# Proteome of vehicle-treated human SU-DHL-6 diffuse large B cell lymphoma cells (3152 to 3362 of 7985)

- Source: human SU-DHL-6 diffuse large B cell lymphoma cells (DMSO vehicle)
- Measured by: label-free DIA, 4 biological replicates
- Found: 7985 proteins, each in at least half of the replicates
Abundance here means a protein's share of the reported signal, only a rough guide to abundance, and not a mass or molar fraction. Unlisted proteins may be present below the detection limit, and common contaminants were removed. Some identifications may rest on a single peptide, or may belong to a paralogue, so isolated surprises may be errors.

3152. Dynein light chain roadblock-type 1 (DYNLRB1) [Q9NP97]	26 ppm
3153. Glucose-induced degradation protein 8 homolog (GID8) [Q9NWU2]	26 ppm
3154. PAX3- and PAX7-binding protein 1 (PAXBP1) [Q9Y5B6]	26 ppm
3155. Pre-mRNA-splicing factor SYF2 (SYF2) [O95926]	26 ppm
3156. Pseudouridylate synthase 7 homolog (PUS7) [Q96PZ0]	26 ppm
3157. ATP synthase F(0) complex subunit e, mitochondrial (ATP5ME) [P56385]	26 ppm
3158. Nucleic acid dioxygenase ALKBH1 (ALKBH1) [Q13686]	26 ppm
3159. Peptide-N(4)-(N-acetyl-beta-glucosaminyl)asparagine amidase (NGLY1) [Q96IV0]	26 ppm
3160. Holliday junction recognition protein (HJURP) [Q8NCD3]	26 ppm
3161. Methylmalonyl-CoA mutase, mitochondrial (MMUT) [P22033]	26 ppm
3162. Zinc finger protein 574 (ZNF574) [Q6ZN55]	26 ppm
3163. Regulator of nonsense transcripts 2 (UPF2) [Q9HAU5]	26 ppm
3164. Large ribosomal subunit protein mL46 (MRPL46) [Q9H2W6]	26 ppm
3165. Charged multivesicular body protein 3 (CHMP3) [Q9Y3E7]	26 ppm
3166. Large ribosomal subunit protein mL62 (MRPL58) [Q14197]	26 ppm
3167. Beta/gamma crystallin domain-containing protein 1 (CRYBG1) [Q9Y4K1]	26 ppm
3168. Receptor-type tyrosine-protein phosphatase alpha (PTPRA) [P18433]	26 ppm
3169. Probable ATP-dependent RNA helicase DDX41 (DDX41) [Q9UJV9]	26 ppm
3170. 26S proteasome non-ATPase regulatory subunit 5 (PSMD5) [Q16401]	26 ppm
3171. GPI-anchor transamidase component GPAA1 (GPAA1) [O43292]	26 ppm
3172. Large subunit GTPase 1 homolog (LSG1) [Q9H089]	26 ppm
3173. Transmembrane protein 161A (TMEM161A) [Q9NX61]	26 ppm
3174. Protein PALS2 (PALS2) [Q9NZW5]	26 ppm
3175. Cell division control protein 45 homolog (CDC45) [O75419]	26 ppm
3176. WASH complex subunit 2A (WASHC2A) [Q641Q2]	26 ppm
3177. Protein phosphatase inhibitor 2 (PPP1R2) [P41236]	26 ppm
3178. ADP-ribosylation factor-like protein 1 (ARL1) [P40616]	26 ppm
3179. Non-structural maintenance of chromosomes element 3 homolog (NSMCE3) [Q96MG7]	26 ppm
3180. Vacuolar protein sorting-associated protein 16 homolog (VPS16) [Q9H269]	26 ppm
3181. Peroxisomal membrane protein PEX16 (PEX16) [Q9Y5Y5]	26 ppm
3182. Volume-regulated anion channel subunit LRRC8A (LRRC8A) [Q8IWT6]	26 ppm
3183. Ribosomal biogenesis protein LAS1L (LAS1L) [Q9Y4W2]	26 ppm
3184. Elongin-A (ELOA) [Q14241]	26 ppm
3185. N-acetyltaurine hydrolase (PTER) [Q96BW5]	26 ppm
3186. COX assembly mitochondrial protein homolog (CMC1) [Q7Z7K0]	26 ppm
3187. Charged multivesicular body protein 2b (CHMP2B) [Q9UQN3]	26 ppm
3188. Tumor necrosis factor receptor superfamily member 10B (TNFRSF10B) [O14763]	26 ppm
3189. Remodeling and spacing factor 1 (RSF1) [Q96T23]	26 ppm
3190. Conserved oligomeric Golgi complex subunit 5 (COG5) [Q9UP83]	26 ppm
3191. Protein LZIC (LZIC) [Q8WZA0]	26 ppm
3192. YTH domain-containing family protein 3 (YTHDF3) [Q7Z739]	26 ppm
3193. Integrator complex subunit 7 (INTS7) [Q9NVH2]	26 ppm
3194. Oxysterol-binding protein-related protein 9 (OSBPL9) [Q96SU4]	26 ppm
3195. Neutrophil cytosol factor 4 (NCF4) [Q15080]	26 ppm
3196. SHC SH2 domain-binding protein 1 (SHCBP1) [Q8NEM2]	26 ppm
3197. Ragulator complex protein LAMTOR1 (LAMTOR1) [Q6IAA8]	26 ppm
3198. Protein YIPF4 (YIPF4) [Q9BSR8]	26 ppm
3199. Aldehyde dehydrogenase family 3 member A2 (ALDH3A2) [P51648]	26 ppm
3200. ATP-dependent RNA helicase SUPV3L1, mitochondrial (SUPV3L1) [Q8IYB8]	26 ppm
3201. Epimerase family protein SDR39U1 (SDR39U1) [Q9NRG7]	26 ppm
3202. Actin-related protein 8 (ACTR8) [Q9H981]	26 ppm
3203. Acylglycerol kinase, mitochondrial (AGK) [Q53H12]	26 ppm
3204. RNA binding protein fox-1 homolog 2 (RBFOX2) [O43251]	26 ppm
3205. Ceramide transfer protein (CERT1) [Q9Y5P4]	26 ppm
3206. Large ribosomal subunit protein mL48 (MRPL48) [Q96GC5]	26 ppm
3207. ER membrane protein complex subunit 2 (EMC2) [Q15006]	26 ppm
3208. Cancer-related nucleoside-triphosphatase (NTPCR) [Q9BSD7]	26 ppm
3209. Conserved oligomeric Golgi complex subunit 2 (COG2) [Q14746]	26 ppm
3210. Prolyl 4-hydroxylase subunit alpha-1 (P4HA1) [P13674]	26 ppm
3211. Erbin (ERBIN) [Q96RT1]	25 ppm
3212. FAST kinase domain-containing protein 1, mitochondrial (FASTKD1) [Q53R41]	25 ppm
3213. Ras GTPase-activating protein 2 (RASA2) [Q15283]	25 ppm
3214. Double-stranded RNA-binding protein Staufen homolog 1 (STAU1) [O95793]	25 ppm
3215. Translocon-associated protein subunit gamma (SSR3) [Q9UNL2]	25 ppm
3216. Ethanolamine kinase 1 (ETNK1) [Q9HBU6]	25 ppm
3217. Protein FAM32A (FAM32A) [Q9Y421]	25 ppm
3218. Phosphopantothenate--cysteine ligase (PPCS) [Q9HAB8]	25 ppm
3219. GTP-binding protein 1 (GTPBP1) [O00178]	25 ppm
3220. Ethanolamine-phosphate cytidylyltransferase (PCYT2) [Q99447]	25 ppm
3221. Low-density lipoprotein receptor (LDLR) [P01130]	25 ppm
3222. Sodium-coupled neutral amino acid symporter 1 (SLC38A1) [Q9H2H9]	25 ppm
3223. Membrane-associated progesterone receptor component 2 (PGRMC2) [O15173]	25 ppm
3224. Phospholipid scramblase 1 (PLSCR1) [O15162]	25 ppm
3225. GTPase Era, mitochondrial (ERAL1) [O75616]	25 ppm
3226. Protein phosphatase 1F (PPM1F) [P49593]	25 ppm
3227. NF-kappa-B essential modulator (IKBKG) [Q9Y6K9]	25 ppm
3228. Mediator of RNA polymerase II transcription subunit 15 (MED15) [Q96RN5]	25 ppm
3229. Transport and Golgi organization protein 1 homolog (MIA3) [Q5JRA6]	25 ppm
3230. Phosphatidylinositol 4-kinase beta (PI4KB) [Q9UBF8]	25 ppm
3231. Leucine-rich repeat-containing protein 58 (LRRC58) [Q96CX6]	25 ppm
3232. CCR4-NOT transcription complex subunit 10 (CNOT10) [Q9H9A5]	25 ppm
3233. Syntaxin-5 (STX5) [Q13190]	25 ppm
3234. Influenza virus NS1A-binding protein (IVNS1ABP) [Q9Y6Y0]	25 ppm
3235. Stearoyl-CoA desaturase 5 (SCD5) [Q86SK9]	25 ppm
3236. Alpha-endosulfine (ENSA) [O43768]	25 ppm
3237. Nucleosome-remodeling factor subunit BPTF (BPTF) [Q12830]	25 ppm
3238. Argininosuccinate lyase (ASL) [P04424]	25 ppm
3239. WD repeat-containing protein 74 (WDR74) [Q6RFH5]	25 ppm
3240. Tetratricopeptide repeat protein 4 (TTC4) [O95801]	25 ppm
3241. Phytanoyl-CoA dioxygenase, peroxisomal (PHYH) [O14832]	25 ppm
3242. Rab5 GDP/GTP exchange factor (RABGEF1) [Q9UJ41]	25 ppm
3243. NADH dehydrogenase [ubiquinone] 1 alpha subcomplex assembly factor 3 (NDUFAF3) [Q9BU61]	25 ppm
3244. Ubiquitin carboxyl-terminal hydrolase 13 (USP13) [Q92995]	25 ppm
3245. AP-2 complex subunit alpha-2 (AP2A2) [O94973]	25 ppm
3246. YEATS domain-containing protein 4 (YEATS4) [O95619]	25 ppm
3247. Tumor necrosis factor receptor superfamily member 19L (RELT) [Q969Z4]	25 ppm
3248. Biogenesis of lysosome-related organelles complex 1 subunit 3 (BLOC1S3) [Q6QNY0]	25 ppm
3249. 18S rRNA (guanine-N(7))-methyltransferase (BUD23) [O43709]	25 ppm
3250. Large ribosomal subunit protein mL63 (MRPL57) [Q9BQC6]	25 ppm
3251. Keratinocyte-associated transmembrane protein 2 (KCT2) [Q8NC54]	25 ppm
3252. Galactose mutarotase (GALM) [Q96C23]	25 ppm
3253. Hematopoietic SH2 domain-containing protein (HSH2D) [Q96JZ2]	25 ppm
3254. 40S small subunit processome assembly factor 1 (FSAF1) [Q8NDD1]	25 ppm
3255. Rab GDP dissociation inhibitor alpha (GDI1) [P31150]	25 ppm
3256. Serine/threonine-protein kinase VRK3 (VRK3) [Q8IV63]	25 ppm
3257. Histone deacetylase complex subunit SAP30 (SAP30) [O75446]	25 ppm
3258. NPC intracellular cholesterol transporter 2 (NPC2) [P61916]	25 ppm
3259. Protein FMC1 homolog (FMC1) [Q96HJ9]	25 ppm
3260. Transcription factor E2-alpha (TCF3) [P15923]	25 ppm
3261. Ubiquitin-conjugating enzyme E2 R1 (CDC34) [P49427]	25 ppm
3262. Unconventional myosin-Id (MYO1D) [O94832]	25 ppm
3263. Stomatin (STOM) [P27105]	25 ppm
3264. Procollagen galactosyltransferase 1 (COLGALT1) [Q8NBJ5]	25 ppm
3265. tRNA (guanine(26)-N(2))-dimethyltransferase (TRMT1) [Q9NXH9]	25 ppm
3266. E3 ubiquitin-protein ligase Itchy homolog (ITCH) [Q96J02]	25 ppm
3267. Vesicle transport protein SEC20 (BNIP1) [Q12981]	25 ppm
3268. RNA guanine-N7 methyltransferase activating subunit (RAMAC) [Q9BTL3]	25 ppm
3269. Coiled-coil domain-containing protein 18 (CCDC18) [Q5T9S5]	25 ppm
3270. Nucleoside diphosphate kinase homolog 7 (NME7) [Q9Y5B8]	25 ppm
3271. KH homology domain-containing protein 4 (KHDC4) [Q7Z7F0]	25 ppm
3272. M-phase phosphoprotein 6 (MPHOSPH6) [Q99547]	25 ppm
3273. E3 ubiquitin-protein ligase NEDD4-like (NEDD4L) [Q96PU5]	25 ppm
3274. Eukaryotic translation initiation factor 2D (EIF2D) [P41214]	25 ppm
3275. Beta-1,4-galactosyltransferase 1 (B4GALT1) [P15291]	25 ppm
3276. Large ribosomal subunit protein bL12m (MRPL12) [P52815]	25 ppm
3277. Ribosome biogenesis protein BMS1 homolog (BMS1) [Q14692]	25 ppm
3278. Transcription factor AP-4 (TFAP4) [Q01664]	25 ppm
3279. Ribosomal oxygenase 2 (RIOX2) [Q8IUF8]	25 ppm
3280. Prolyl 3-hydroxylase OGFOD1 (OGFOD1) [Q8N543]	24 ppm
3281. Glutamate--cysteine ligase regulatory subunit (GCLM) [P48507]	24 ppm
3282. FH1/FH2 domain-containing protein 1 (FHOD1) [Q9Y613]	24 ppm
3283. Dolichyl-phosphate beta-glucosyltransferase (ALG5) [Q9Y673]	24 ppm
3284. ADP-ribosylation factor-binding protein GGA1 (GGA1) [Q9UJY5]	24 ppm
3285. WD and tetratricopeptide repeats protein 1 (WDTC1) [Q8N5D0]	24 ppm
3286. UDP-N-acetylglucosamine--dolichyl-phosphate N-acetylglucosaminephosphotransferase (DPAGT1) [Q9H3H5]	24 ppm
3287. Kinesin light chain 4 (KLC4) [Q9NSK0]	24 ppm
3288. General transcription factor 3C polypeptide 5 (GTF3C5) [Q9Y5Q8]	24 ppm
3289. N-acetylglucosamine-6-phosphate deacetylase (AMDHD2) [Q9Y303]	24 ppm
3290. Ubiquitin carboxyl-terminal hydrolase 47 (USP47) [Q96K76]	24 ppm
3291. Amyloid beta precursor like protein 2 (APLP2) [Q06481]	24 ppm
3292. Calcineurin B homologous protein 1 (CHP1) [Q99653]	24 ppm
3293. WD repeat-containing protein 47 (WDR47) [O94967]	24 ppm
3294. Golgi-resident adenosine 3',5'-bisphosphate 3'-phosphatase (BPNT2) [Q9NX62]	24 ppm
3295. Large ribosomal subunit protein uL23m (MRPL23) [Q16540]	24 ppm
3296. Notchless protein homolog 1 (NLE1) [Q9NVX2]	24 ppm
3297. WW domain-containing adapter protein with coiled-coil (WAC) [Q9BTA9]	24 ppm
3298. Carnitine O-palmitoyltransferase 2, mitochondrial (CPT2) [P23786]	24 ppm
3299. Vinexin (SORBS3) [O60504]	24 ppm
3300. Methyl-CpG-binding domain protein 2 (MBD2) [Q9UBB5]	24 ppm
3301. Cell division cycle-associated protein 7 (CDCA7) [Q9BWT1]	24 ppm
3302. Ran-binding protein 6 (RANBP6) [O60518]	24 ppm
3303. Fumarylacetoacetase (FAH) [P16930]	24 ppm
3304. TNF receptor-associated factor 2 (TRAF2) [Q12933]	24 ppm
3305. Ergosterol biosynthetic protein 28 homolog (ERG28) [Q9UKR5]	24 ppm
3306. Smad nuclear-interacting protein 1 (SNIP1) [Q8TAD8]	24 ppm
3307. RecQ-like DNA helicase BLM (BLM) [P54132]	24 ppm
3308. Src substrate cortactin (CTTN) [Q14247]	24 ppm
3309. DNA repair protein complementing XP-C cells (XPC) [Q01831]	24 ppm
3310. Caspase recruitment domain-containing protein 19 (CARD19) [Q96LW7]	24 ppm
3311. Trafficking protein particle complex subunit 4 (TRAPPC4) [Q9Y296]	24 ppm
3312. FAS-associated death domain protein (FADD) [Q13158]	24 ppm
3313. DnaJ homolog subfamily C member 10 (DNAJC10) [Q8IXB1]	24 ppm
3314. Cancer/testis antigen family 45 member A8 (CT45A8/CT45A9/CT45A2) [P0DMV1]	24 ppm
3315. UBX domain-containing protein 7 (UBXN7) [O94888]	24 ppm
3316. Glutaryl-CoA dehydrogenase, mitochondrial (GCDH) [Q92947]	24 ppm
3317. Nucleolar protein 9 (NOP9) [Q86U38]	24 ppm
3318. Eukaryotic translation initiation factor 4 gamma 3 (EIF4G3) [O43432]	24 ppm
3319. Transforming growth factor-beta receptor-associated protein 1 (TGFBRAP1) [Q8WUH2]	24 ppm
3320. A-kinase anchor protein 8-like (AKAP8L) [Q9ULX6]	24 ppm
3321. Heat shock 70 kDa protein 13 (HSPA13) [P48723]	24 ppm
3322. [F-actin]-monooxygenase MICAL1 (MICAL1) [Q8TDZ2]	24 ppm
3323. Receptor-type tyrosine-protein phosphatase S (PTPRS) [Q13332]	24 ppm
3324. Lysosomal protective protein (CTSA) [P10619]	24 ppm
3325. Proteasome assembly chaperone 3 (PSMG3) [Q9BT73]	24 ppm
3326. SKA complex subunit 1 (SKA1) [Q96BD8]	24 ppm
3327. Homeobox protein cut-like 1 (CUX1) [P39880]	24 ppm
3328. Neutral cholesterol ester hydrolase 1 (NCEH1) [Q6PIU2]	24 ppm
3329. Protein disulfide-isomerase TMX3 (TMX3) [Q96JJ7]	24 ppm
3330. Putative lipid scramblase CLPTM1 (CLPTM1) [O96005]	24 ppm
3331. Torsin-1A (TOR1A) [O14656]	24 ppm
3332. LysM and putative peptidoglycan-binding domain-containing protein 1 (LYSMD1) [Q96S90]	24 ppm
3333. Non-structural maintenance of chromosomes element 1 homolog (NSMCE1) [Q8WV22]	24 ppm
3334. Rab proteins geranylgeranyltransferase component A 2 (CHML) [P26374]	24 ppm
3335. CDGSH iron-sulfur domain-containing protein 2 (CISD2) [Q8N5K1]	24 ppm
3336. Zinc finger protein 248 (ZNF248) [Q8NDW4]	24 ppm
3337. Differentially expressed in FDCP 6 homolog (DEF6) [Q9H4E7]	24 ppm
3338. A-kinase anchor protein 13 (AKAP13) [Q12802]	24 ppm
3339. Mediator of RNA polymerase II transcription subunit 1 (MED1) [Q15648]	24 ppm
3340. Serine/threonine-protein phosphatase 4 regulatory subunit 3B (PPP4R3B) [Q5MIZ7]	24 ppm
3341. Ubiquitin domain-containing protein UBFD1 (UBFD1) [O14562]	24 ppm
3342. DnaJ homolog subfamily C member 3 (DNAJC3) [Q13217]	24 ppm
3343. Pituitary tumor-transforming gene 1 protein-interacting protein (PTTG1IP) [P53801]	24 ppm
3344. Corrinoid adenosyltransferase MMAB (MMAB) [Q96EY8]	24 ppm
3345. Regulator of G-protein signaling 10 (RGS10) [O43665]	24 ppm
3346. Nucleotide triphosphate diphosphatase NUDT15 (NUDT15) [Q9NV35]	24 ppm
3347. Leucine--tRNA ligase, mitochondrial (LARS2) [Q15031]	24 ppm
3348. Pre-mRNA-splicing factor ATP-dependent RNA helicase PRP16 (DHX38) [Q92620]	24 ppm
3349. FAD-dependent oxidoreductase domain-containing protein 1 (FOXRED1) [Q96CU9]	24 ppm
3350. HIG1 domain family member 2A, mitochondrial (HIGD2A) [Q9BW72]	24 ppm, detected in 3 of 4
3351. Chitobiosyldiphosphodolichol beta-mannosyltransferase (ALG1) [Q9BT22]	24 ppm
3352. Transmembrane reductase CYB561D2 (CYB561D2) [O14569]	24 ppm
3353. Glutathione S-transferase kappa 1 (GSTK1) [Q9Y2Q3]	24 ppm
3354. Ubiquitin-like domain-containing CTD phosphatase 1 (UBLCP1) [Q8WVY7]	24 ppm
3355. MICAL-like protein 1 (MICALL1) [Q8N3F8]	24 ppm
3356. Serine/threonine-protein phosphatase 4 catalytic subunit (PPP4C) [P60510]	24 ppm
3357. Ubiquitin carboxyl-terminal hydrolase 15 (USP15) [Q9Y4E8]	24 ppm
3358. Leucine-rich repeat-containing protein 14B (LRRC14B) [A6NHZ5]	24 ppm
3359. Transcription factor 4 (TCF4) [P15884]	24 ppm
3360. Transcription regulator protein BACH2 (BACH2) [Q9BYV9]	24 ppm
3361. Large ribosomal subunit protein uL18m (MRPL18) [Q9H0U6]	23 ppm
3362. RNA-binding protein 33 (RBM33) [Q96EV2]	23 ppm